DNAJB6, DnaJ homolog subfamily B member 6 in Gallus gallus

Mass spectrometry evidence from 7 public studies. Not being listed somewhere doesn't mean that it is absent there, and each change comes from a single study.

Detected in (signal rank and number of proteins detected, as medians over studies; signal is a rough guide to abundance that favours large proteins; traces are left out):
  embryonic fibroblasts | no. 930 of 2300 (1 study)
  egg tooth | no. 810 of 1400 (1 study)
  brain | no. 1700 of 6300 (1 study)
  midbrain | no. 2000 of 5800 (1 study)
  DT40 cells | no. 2900 of 6100 (1 study)
  liver | no. 2700 of 5300 (1 study)
  bursa of Fabricius (Gallus gallus with Reticuloendotheliosis virus) | no. 2900 of 5600 (1 study)

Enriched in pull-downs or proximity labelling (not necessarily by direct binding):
  anti-GFP pull-down of PCM1-GFP vs IgG control pull-down [pull-downs of centriolar satellites from sucrose gradient fractions of chicken DT40 cells expressing PCM1-GFP]: 5.9× (n=5)